## Gtf3c4 (General transcription factor 3C polypeptide 4), Mus musculus

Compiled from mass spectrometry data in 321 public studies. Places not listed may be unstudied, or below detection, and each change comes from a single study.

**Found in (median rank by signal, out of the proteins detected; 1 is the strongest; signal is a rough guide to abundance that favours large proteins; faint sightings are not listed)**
* blood myeloid cells [rank 590 of 6000 (1 study)]
* embryo head [rank 900 of 7400 (1 study)]
* adipose tissue [rank 920 of 6500 (1 study)]
* anterior presomitic mesoderm [rank 1300 of 7500 (1 study)]
* posterior presomitic mesoderm [rank 1300 of 7400 (1 study)]
* somites [rank 1400 of 7500 (1 study)]
* ML-1 cells [rank 1400 of 7000 (1 study)]
* cortex [rank 1400 of 6700 (1 study)]
* astrocytes [rank 1500 of 6800 (2 studies, 350 to 2700)]
* retinal progenitor cells [rank 1300 of 4700 (1 study)]
* blood progenitor cells [rank 1800 of 8300 (1 study)]
* gonadal white adipocytes [rank 1700 of 7600 (1 study)]
* embryonic cerebral cortex [rank 1600 of 6200 (2 studies, 470 to 2700)]
* mast cells [rank 1700 of 6600 (1 study)]
* kidney tubules [rank 1700 of 6100 (2 studies, 1600 to 1700)]
* NSC-34 cells [rank 1700 of 6300 (1 study)]
* forebrain excitatory neurons [rank 1500 of 4700 (1 study)]
* neocortex [rank 1600 of 5100 (1 study)]
* B cells [rank 1700 of 6000 (3 studies, 1000 to 2100)]
* cortical projection neurons [rank 860 of 1400 (1 study)]
* granulosa cells [rank 1300 of 3200 (1 study)]
* KP-1 cells [rank 1400 of 3600 (1 study)]
* retina [rank 1800 of 6100 (5 studies, 1300 to 3500)]
* inhibitory forebrain neurons [rank 1400 of 3800 (1 study)]
* B16-F10 cells [rank 2100 of 7400 (1 study)]
* E0771 cells [rank 1900 of 6000 (1 study)]
* lymph node T cells [rank 2000 of 7000 (1 study)]
* ovary [rank 2000 of 6900 (2 studies, 1500 to 2500)]
* cortical neurons (Mus musculus with West Nile virus) [rank 1700 of 4800 (1 study)]
* kidney medullary cells [rank 1600 of 4200 (1 study)]
* colon epithelial cells [rank 2100 of 6800 (3 studies, 910 to 2700)]
* N9 microglia [rank 2000 of 6300 (1 study)]
* glomeruli [rank 2500 of 9700 (1 study)]
* spleen B cells [rank 2000 of 5900 (2 studies)]
* MH22a cells [rank 2000 of 6300 (1 study)]
* naive CD4+ T cells [rank 1700 of 4200 (2 studies)]
* kidney glomerulus [rank 2500 of 8800 (1 study)]
* KPK cells [rank 1600 of 3700 (1 study)]
* IMG microglial cells [rank 2300 of 7700 (2 studies, 1700 to 2900)]
* pluripotent stem cells [rank 2200 of 7000 (1 study)]
* head [rank 2000 of 5800 (1 study)]
* activated B cells [rank 2400 of 7800 (2 studies, 1800 to 3000)]
* colon [rank 2600 of 8800 (3 studies, 2000 to 4800)]
* mIMCD-3 cells [rank 2000 of 5100 (2 studies, 1900 to 2100)]
* LLC cells [rank 2100 of 5500 (1 study)]
* neuroblastoma tumor [rank 2600 of 8200 (2 studies, 2200 to 3000)]
* neural stem cells [rank 1800 of 4000 (3 studies, 1600 to 2200)]
* spinal cord stem cell cultures [rank 2000 of 4900 (1 study)]
* bone marrow inflammatory monocytes [rank 2400 of 6700 (1 study)]
* neural retina [rank 2400 of 6200 (2 studies, 2200 to 2500)]
* jejunum [rank 2700 of 7600 (2 studies, 1200 to 4100)]
* B16 cells [rank 2300 of 5600 (1 study)]
* podocytes [rank 2300 of 5500 (2 studies, 2200 to 2300)]
* Th2 cells [rank 2600 of 7200 (2 studies, 2400 to 2900)]
* cortical neurons [rank 2300 of 5500 (6 studies, 1500 to 2900)]
* preCFU-E bone marrow progenitors [rank 2100 of 4400 (1 study)]
* pancreatic epithelial cells [rank 2300 of 5400 (1 study)]
* cortical GFP-negative cells [rank 2200 of 4700 (1 study)]
* thymus [rank 2800 of 7900 (2 studies, 2500 to 3100)]
* activated CD4+ T cells [rank 2200 of 4600 (2 studies, 1600 to 2800)]
* embryo [rank 2400 of 5700 (1 study)]
* bone marrow pro/pre-B cells [rank 2100 of 4200 (1 study)]
* subcutaneous white adipose tissue [rank 2800 of 7100 (2 studies, 1800 to 3700)]
* microglia [rank 2600 of 6300 (7 studies, 270 to 3600)]
* LM3 cells [rank 2500 of 5800 (1 study)]
* glomerular endothelial cells [rank 2100 of 4000 (1 study)]
* cerebellum [rank 2700 of 6300 (6 studies, 1900 to 3500)]
* lung adenocarcinoma cells [rank 2500 of 5500 (1 study)]
* Hepa 1-6 cells [rank 3000 of 7800 (1 study)]
* Hoxb8 progenitor cells [rank 2400 of 4800 (1 study)]
* forebrain [rank 3000 of 7600 (1 study)]
* C2C12 cells [rank 2900 of 7200 (1 study)]
* muscle stem cells [rank 2600 of 5900 (2 studies, 2100 to 3200)]
* AML cells [rank 2600 of 5600 (1 study)]
* kidney [rank 2800 of 6700 (11 studies, middle half 1900 to 3300)]
* preMegE bone marrow progenitors [rank 2300 of 4200 (1 study)]
* MutuDC cells [rank 2800 of 6400 (1 study)]
* bone marrow-derived macrophages [rank 3100 of 7800 (3 studies, 1800 to 3800)]
* cardiac outflow tract [rank 2800 of 6200 (1 study)]
* pancreatic islets [rank 3300 of 8400 (3 studies, 2800 to 4000)]
* BV-2 cells [rank 2800 of 6200 (3 studies, 1900 to 3700)]
* iKras PDAC cells [rank 2600 of 5100 (1 study)]
* lung [rank 3000 of 7000 (9 studies, middle half 2300 to 3400)]
* Pfa1 cells [rank 2300 of 4100 (1 study)]
* fibroblasts [rank 2900 of 6400 (2 studies, 2200 to 3600)]
* mesangial cells [rank 2100 of 3500 (1 study)]
* colon epithelium (Mus musculus with Citrobacter rodentium) [rank 2900 of 6300 (1 study)]
* pancreas [rank 3300 of 7900 (1 study)]
* Neuro-2a cells [rank 3200 of 7200 (2 studies, 3100 to 3200)]
* CGR8 cells [rank 2900 of 6000 (1 study)]
* hepatocytes [rank 3200 of 7100 (2 studies, 2700 to 3600)]
* naive CD8+ T cells [rank 2600 of 4700 (2 studies, 2200 to 3000)]
* testis [rank 3500 of 8400 (3 studies, 3000 to 4300)]
* hepatoma cells [rank 3500 of 8600 (1 study)]
* primary neurons [rank 3600 of 9200 (1 study)]
* large intestine [rank 3200 of 7300 (1 study)]
* MEF cells [rank 2700 of 5100 (1 study)]
* CD4+ T cells [rank 3200 of 7100 (7 studies, 1900 to 4500)]
* hematopoietic progenitor cells [rank 3100 of 6600 (1 study)]
* cortical astrocytes [rank 3100 of 6500 (1 study)]
* spinal cord neural stem cells [rank 2800 of 5400 (1 study)]
* brown adipose tissue [rank 3000 of 6000 (4 studies, 520 to 4300)]
* alveolar type 2 cells [rank 2400 of 3700 (1 study)]
* activated splenocytes [rank 2800 of 5000 (1 study)]
* spinal cord macrophages [rank 3600 of 8400 (1 study)]
* gastruloids [rank 2800 of 5000 (1 study)]
* MIN6 cells [rank 3600 of 8300 (1 study)]
* GT1-7 cells [rank 2600 of 4200 (1 study)]
* Ba/F3 cells [rank 2900 of 5300 (2 studies, 2400 to 3400)]
* T cells [rank 3300 of 6800 (2 studies, 2900 to 3600)]
* preosteoclasts [rank 3000 of 5600 (1 study)]
* embryonic fibroblasts [rank 3300 of 6700 (15 studies, middle half 2100 to 3700)]
* striatum [rank 3400 of 7200 (4 studies, 2400 to 4000)]
* round spermatids [rank 3200 of 6100 (2 studies, 2700 to 3600)]
* natural killer cells [rank 2800 of 4600 (1 study)]
* stomach [rank 3600 of 7700 (2 studies, 3200 to 3900)]
* small intestine [rank 3100 of 6000 (2 studies, 2300 to 4000)]
* pancreatic cancer organoids [rank 2900 of 5100 (1 study)]
* AML12 cells [rank 3100 of 5800 (2 studies, 2300 to 3900)]
* embryonic stem cells [rank 2900 of 5200 (21 studies, middle half 2100 to 3300)]
* cardiomyocytes [rank 3000 of 5500 (1 study)]
* NIH-3T3 cells [rank 3400 of 6800 (3 studies, 2600 to 3900)]
* lung tumor [rank 2900 of 5000 (2 studies, 2400 to 3400)]
* small cell lung cancer cells [rank 3100 of 5700 (1 study)]
* diaphragm [rank 3200 of 6100 (1 study)]
* liver [rank 3300 of 6100 (34 studies, middle half 2400 to 3900)]
* primary myoblasts [rank 3000 of 5000 (2 studies, 2500 to 3600)]
* macrophages [rank 3200 of 5500 (2 studies, 3100 to 3200)]
* RAW264.7 cells [rank 3100 of 5300 (3 studies, 2900 to 3900)]
* immortalized macrophages [rank 3000 of 4900 (1 study)]
* aorta [rank 3000 of 4800 (1 study)]
* brain endothelial cells [rank 3500 of 6400 (2 studies, 3400 to 3500)]
* CD8+ T cells [rank 3600 of 6800 (9 studies, middle half 3300 to 3800)]
* bone marrow [rank 3800 of 7600 (2 studies, 2700 to 4900)]
* intestinal epithelial cells [rank 3700 of 7300 (1 study)]
* Th17 cells [rank 3500 of 6000 (1 study)]
* tenocytes [rank 3500 of 6200 (1 study)]
* cancer-associated fibroblasts [rank 3400 of 5500 (1 study)]
* spleen [rank 4100 of 8100 (7 studies, 2900 to 5000)]
* gonadal adipose tissue [rank 3600 of 6400 (1 study)]
* liver sinusoidal endothelial cells [rank 3700 of 6500 (1 study)]
* hippocampus [rank 3800 of 6800 (7 studies, 1000 to 4900)]
* dorsal root ganglion [rank 4300 of 8800 (2 studies, 3900 to 4700)]
* heart [rank 3600 of 6200 (4 studies, 600 to 4300)]
* cytotoxic T cells [rank 3800 of 6700 (4 studies, 3700 to 3900)]
* brain [rank 4000 of 7500 (8 studies, middle half 3600 to 4400)]
* glomerulus [rank 3700 of 6200 (4 studies, 2200 to 4100)]
* BMA3.1A7 cells [rank 3500 of 5500 (1 study)]
* heart left ventricle [rank 3500 of 5100 (1 study)]
* marginal zone B cells [rank 3400 of 4900 (1 study)]
* splenic marginal zone B cells [rank 3400 of 4900 (1 study)]
* skin fibroblasts [rank 3600 of 5400 (1 study)]
* thoracic aorta [rank 4300 of 7900 (1 study)]
* visceral adipose tissue [rank 4600 of 8700 (1 study)]
* bEnd.3 cells [rank 3700 of 5600 (1 study)]
* midbrain [rank 3500 of 5100 (1 study)]
* pancreatic cancer cells [rank 4200 of 7100 (1 study)]
* subcutaneous adipose tissue [rank 4600 of 8700 (1 study)]
* immortalized bone marrow-derived macrophages [rank 3600 of 5100 (3 studies, 2000 to 3900)]
* γδT17 cells [rank 3900 of 6100 (1 study)]
* spermatogonia [rank 4300 of 7300 (1 study)]
* paw skin [rank 4200 of 6900 (2 studies, 4100 to 4300)]
* spermatocytes [rank 4400 of 7000 (1 study)]
* cerebral cortex [rank 4500 of 7100 (4 studies, 4000 to 4700)]
* cultured microglia [rank 4500 of 7000 (1 study)]
* peritoneal macrophages [rank 4400 of 6800 (1 study)]
* hypothalamus [rank 4600 of 7100 (3 studies, 3100 to 4700)]
* intestine [rank 5200 of 8000 (1 study)]
* hippocampal neurons [rank 5400 of 8000 (1 study)]
* thalamus [rank 5700 of 8800 (1 study)]

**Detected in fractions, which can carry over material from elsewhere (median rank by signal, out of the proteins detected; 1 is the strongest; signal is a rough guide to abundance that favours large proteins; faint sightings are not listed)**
* embryonic stem cells, nuclear extract [rank 510 of 3800 (1 study)]
* embryonic fibroblasts, chromatin gradient fraction 3 [rank 260 of 990 (1 study)]
* hippocampus, cytosol [rank 880 of 7800 (1 study)]
* gonadal white adipocytes, culture medium [rank 900 of 6900 (1 study)]
* cerebral cortex, cytosol [rank 1000 of 8200 (1 study)]
* embryonic fibroblasts, chromatin gradient fraction 2 [rank 490 of 1900 (1 study)]
* C2C12 cells, nucleus [rank 870 of 5800 (1 study)]
* liver, pericentric heterochromatin [rank 560 of 2100 (1 study)]
* embryonic stem cells, chromatin [rank 990 of 6100 (2 studies, 860 to 1100)]
* early differentiated embryonic stem cells, chromatin [rank 860 of 4200 (1 study)]
* brain, pericentric heterochromatin [rank 720 of 2800 (1 study)]
* pluripotent stem cells, chromatin [rank 1000 of 5600 (1 study)]
* embryonic stem cells, nucleus [rank 910 of 3100 (1 study)]
* epiblast stem cells, chromatin [rank 1200 of 4000 (1 study)]
* hippocampus, synaptosomes [rank 2000 of 8100 (1 study)]
* cerebral cortex, synaptosomes [rank 2400 of 8100 (1 study)]

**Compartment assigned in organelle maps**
* nucleus, including nuclear pore complex [cortical neurons]
* nucleus [liver]
* nuclear chromatin [E14TG2a cells]
* chromatin [E14TG2a cells]

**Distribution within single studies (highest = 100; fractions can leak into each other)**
* microglia 100, BV-2 cells 34, cultured microglia 17
* cerebellum 100, cerebral cortex 43, hippocampus 42
* small intestine 100, bone marrow 75, spleen 69, large intestine 63, down to liver 44
* fractions of neural stem cells: nucleus 100, whole 37, cytosol 27
* cerebellum 100, olfactory bulb 58, tectum 46, septum 46, down to hippocampus 38

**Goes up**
* Beng50 vs untreated, wild-type cells, in cultured mouse cells with wild-type ZNG1: 2x (n=4)
* ZNG1 mutant vs wild type, both with Beng50, in cultured mouse cells with mutant ZNG1 vs cultured mouse cells with wild-type ZNG1: 1.7x (n=4)
* CYLD-deficient vs wild-type, day 4 of reprogramming, in mouse embryonic fibroblasts and early iPSC colonies during reprogramming with Yamanaka factors: 1.5x (n=3)
* day 3 vs day 0 of reprogramming, wild-type, in mouse embryonic fibroblasts and early iPSC colonies during reprogramming with Yamanaka factors: 1.7x (n=3)
* day 3 vs day 0 of reprogramming, CYLD-deficient, in mouse embryonic fibroblasts and early iPSC colonies during reprogramming with Yamanaka factors: 1.6x (n=3)
* 32 °C vs 37 °C, both in 350 mOsm/l medium, in quiescent primary lung fibroblasts from mice, grown to confluence in culture: 1.6x (n=2)
* osmotic stress (sucrose 450 mosm/L, 24 h) vs control medium, both mock transfected, in mouse embryonic fibroblast (MEF) cells: 1.5x (n=5)
* osmotic stress (sucrose 450 mosm/L, 24 h) vs control medium, both Bpgm knockdown, in mouse embryonic fibroblast (MEF) cells: 1.7x (n=5)
* APP NL-G-F knock-in vs wild type, 12 months old, in CD11b-positive microglia isolated from cerebrum of mice: 2.3x (n=3)
* zygotene vs leptotene spermatocytes, in sorted male germ cells from mouse testis: 2x (n=3)

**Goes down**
* LPS + IL-4 stimulation vs naive, in primary B cells from mouse lymph nodes, activated in culture: 2x (n=3)
* anti-CD40 (40 h) vs naive, in B cells purified from lymph nodes of adult C57BL/6 mice: 1.6x (n=3)
* anti-CD40 + IL-4 (40 h) vs naive, in B cells purified from lymph nodes of adult C57BL/6 mice: 1.8x (n=3)
* anti-IgM (40 h) vs naive, in B cells purified from lymph nodes of adult C57BL/6 mice: 2x (n=3)
* anti-IgM + anti-CD40 (40 h) vs naive, in B cells purified from lymph nodes of adult C57BL/6 mice: 1.6x (n=3); this study has 2 more such comparisons
* medium from Atg7 knockout adipocytes vs medium from wild type adipocytes, both on high-fat diet, in medium conditioned for 24 h by gonadal white adipose tissue adipocytes from high-fat-diet-fed mice: 1.6x (n=4)
* heterozygous Chchd10 mutant knock-in vs wild type, in heart tissue of mice: 1.4x (n=4)
* 6-AN/Cys@ZIF-8 (24 h) vs untreated, in mouse Hepa1-6 hepatoma cells: 1.7x (n=4)
* day 4 neutrophils vs day 0 progenitors, control cells, in neutrophils differentiated from mouse Hoxb8 cells for 4 days vs mouse Hoxb8 cell-derived progenitors, before differentiation: 1.5x (n=3)
* Pam3CSK4 (100 ng/mL, 6 h) vs untreated, in immortalized bone-marrow-derived macrophages from mice: 3.8x (n=3)
* extracellular Kdo2-lipid A (1 ng/mL, 24 h) vs untreated, in immortalized bone-marrow-derived macrophages from mice: 3.7x (n=3)
* transfected Kdo2-lipid A (1 ng/mL, 24 h) vs untreated, in immortalized bone-marrow-derived macrophages from mice: 3.4x (n=3)
* Pam3CSK4 priming then transfected Kdo2-lipid A vs untreated, in immortalized bone-marrow-derived macrophages from mice: 2.3x (n=3)
* differentiated enterocyte-like state (Wnt inhibition with IWP-2) vs crypt-like state (Wnt stimulation with CHIR99021), in mini-gut organoids grown from mouse Lgr5+ intestinal stem cells in Matrigel: 1.7x (n=3)
* differentiated (Wnt inhibition, IWP-2) vs crypt-like (Wnt stimulation, CHIR99021), in mini-gut organoids grown in Matrigel from mouse Lgr5+ intestinal stem cells: 1.7x (n=3)
* 30% caloric restriction vs ad libitum feeding, both with vehicle, in kidney of adult male C57Bl6 mice: quantified only in ad libitum (n=5)
* 4 weeks vs 1 week of age, in kidney of C57BL/6J mice: 1.9x (n=10)
* 4 weeks vs 1 week of age, in liver of C57BL/6J mice: 1.5x (n=10)
* LPS (100 ng/ml, 24 h) vs untrained, in macrophages differentiated in culture from mouse Hoxb8 progenitors with M-CSF: 1.5x (n=4)
* 14-week-old vs 4-week-old females, in sciatic nerve of C57BL/6J mice: 1.6x (n=3)

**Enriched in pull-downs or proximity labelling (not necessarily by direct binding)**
* poly-dG pull-down vs poly-dA pull-down, in biotin-poly-dG (15-mer) pull-downs from brain lysate of 16-week-old C57BL/6J mice vs biotin-poly-dA (15-mer) pull-downs from brain lysate of 16-week-old C57BL/6J mice: 13x (n=2)
* BirA*-LSD1 pull-down vs BirA*-NLS, before retinoic acid, in streptavidin pull-downs from mouse embryonic stem cells stably expressing BirA* fusion proteins: 7x (n=4)
* BirA*-LSD1 pull-down vs BirA*-NLS, retinoic acid for 24 h, in streptavidin pull-downs from mouse embryonic stem cells stably expressing BirA* fusion proteins: 6.9x (n=4)
* BirA*-LSD1 pull-down vs BirA*-NLS, retinoic acid for 66 h, in streptavidin pull-downs from mouse embryonic stem cells stably expressing BirA* fusion proteins: 5.8x (n=4)
* GTF3C1 pull-down vs control pull-down, in anti-FLAG pull-downs from mouse embryonic stem cells: quantified only in GTF3C1 bait (n=3)
* anti-PER2 immunoprecipitation vs IgG control, wild-type extract, in immunoprecipitates from liver nuclear extracts of mice: 2.1x (n=2)
* Biotin-pd7SK pull-down vs scrambled Biotin-scr control, in streptavidin pull-downs with biotinylated RNA oligonucleotides from lysate of mouse NSC-34 cells: 2.8x (n=3)
* anti-α1 IP vs anti-Gria2/3 control IP, in immunoprecipitates from mouse olfactory bulb extract: 2x (n=4)
* wild-type Cplx4 peptide pull-down vs SNARE-binding-deficient mutant Cplx4 peptide pull-down, in Cplx4 peptide affinity purifications from detergent extracts of adult mouse retina: 2.2x (n=6, technical repeats)

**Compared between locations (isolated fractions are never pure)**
* cerebellum vs frontal cortex, in Mus musculus: 2.4x higher (n=8)
* BFP-positive vs reporter-negative cells, in FACS-sorted cells from mouse embryonic stem cell-derived gastruloids: 1.6x lower (n=3)
* kidney vs liver, ZT4, in Mus musculus nuclear extract: 1.7x lower (n=3)
* kidney vs liver, ZT7, in Mus musculus nuclear extract: 1.6x lower (n=3)
* lung vs liver, ZT7, in Mus musculus nuclear extract: 2.2x lower (n=3)
* nucleus vs whole cell input, in mouse neural stem cells: 2.7x higher (n=4)
* nucleus vs cytosol, in mouse neural stem cells: 3.7x higher (n=4)
* outer nuclear layer vs photoreceptor segments, in control mice, in Mus musculus: 12x higher (n=6)

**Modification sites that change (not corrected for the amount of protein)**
* S17 phosphorylation (Q8BMQ2): quizartinib (24 h) vs untreated, in mouse Ba/F3 cells expressing FLT3-ITD with the insertion in the juxtamembrane domain: 1.8x higher (n=4)
* S607 phosphorylation (Q8BMQ2): etoposide (0.5 µM, 4 h) vs untreated, in mouse embryonic stem cells grown in SILAC medium: 1.7x higher (n=2)